## Escherichia coli mdtB, Multidrug resistance protein MdtB

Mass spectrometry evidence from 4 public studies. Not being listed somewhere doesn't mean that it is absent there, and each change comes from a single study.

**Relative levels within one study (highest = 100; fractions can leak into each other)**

- fractions of cultured cells: membrane vesicles, gradient fraction 4 100, membrane vesicles, gradient fraction 3 89, membrane vesicles, gradient fraction 5 89, membrane vesicles, gradient fraction 6 72, down to membrane vesicles 42

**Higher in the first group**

- uropathogenic Escherichia coli CFT073 cells grown in MOPS glucose minimal medium; fur deletion vs wild type, anaerobic growth: 2.9x (n=3)
- uropathogenic Escherichia coli CFT073 cells grown in MOPS glucose minimal medium; fur ryhB double deletion vs wild type, anaerobic growth: 4.3x (n=3)
- uropathogenic Escherichia coli CFT073 cells grown in MOPS glucose minimal medium; fur ryhB double deletion vs wild type, aerobic growth: 3x (n=3)
- Escherichia coli K-12 MG1655 cells grown in MOPS glucose minimal medium; fur deletion vs wild type, aerobic growth: 2.3x (n=3)
- Escherichia coli K-12 MG1655 cells grown in MOPS glucose minimal medium; fur ryhB double deletion vs wild type, aerobic growth: 2.3x (n=3)
- Escherichia coli BW25113 cells grown in Mueller Hinton broth, exponential phase; tolC ybjP double deletion vs wild type, exponential phase: 6.6x (n=3)
- Escherichia coli BW25113 cells grown in Mueller Hinton broth, stationary phase; tolC ybjP double deletion vs wild type, stationary phase: 1.8x (n=3)

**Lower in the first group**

- Escherichia coli K-12 MG1655 cells grown in Gutnick minimal medium and nitrogen-starved for 24 h; hfq deletion vs wild type: 1.5x (n=3)